## yafV – Omega-amidase YafV, Escherichia coli

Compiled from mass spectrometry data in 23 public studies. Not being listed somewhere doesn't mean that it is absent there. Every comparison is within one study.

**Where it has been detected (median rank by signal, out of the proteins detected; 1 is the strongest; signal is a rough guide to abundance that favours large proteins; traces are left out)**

• cultured cells [rank 1200 of 2200 (17 studies, middle half 970 to 1300)]
• cultured cells (Escherichia coli with Escherichia phage hildybeyeler) [rank 1400 of 2400 (1 study)]
• biofilm [rank 1400 of 2200 (2 studies, 1100 to 1700)]

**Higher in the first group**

• nitroxoline-resistant mutant M1 vs wild type — Escherichia coli ATCC 25922 grown to early stationary phase in Mueller-Hinton broth — 3.8× (n=4)
• nitroxoline-resistant mutant M10 vs wild type — Escherichia coli ATCC 25922 grown to early stationary phase in Mueller-Hinton broth — 1.9× (n=4)
• argR deletion vs wild type, both in glucose plus L-arginine — Escherichia coli BW25113 cells grown in M9 minimal medium — 1.8× (n=3)
• Resc4 expression vs natural metC expression — soluble fraction of E. coli delta metC cells grown in minimal medium to stationary phase — 1.7× (n=3)

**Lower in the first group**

• aerobic vs anaerobic growth, wild type — uropathogenic Escherichia coli CFT073 cells grown in MOPS glucose minimal medium — 1.9× (n=3)
• sdsR deletion vs wild type — Escherichia coli K-12 MG1655 cells grown in Gutnick minimal medium and nitrogen-starved for 24 h — 1.3× (n=3)
• hfq deletion vs wild type — Escherichia coli K-12 MG1655 cells grown in Gutnick minimal medium and nitrogen-starved for 24 h — 1.7× (n=3)
• K4M* strain vs K4e parental strain, during mevalonate production — engineered formatotrophic Escherichia coli K4 strains carrying the mevalonate pathway plasmid — 2.3× (n=4)
• evolved K4Me1 vs K4e parental strain, during mevalonate production — engineered formatotrophic Escherichia coli K4 strains carrying the mevalonate pathway plasmid — 2.7× (n=4)
• glucose plus casamino acids vs glucose only, wild type — Escherichia coli BW25113 cells grown in M9 minimal medium — 1.9× (n=3)
• glucose plus casamino acids vs glucose only, strain LY177 — Escherichia coli cells grown in M9 minimal medium — 2.4× (n=3)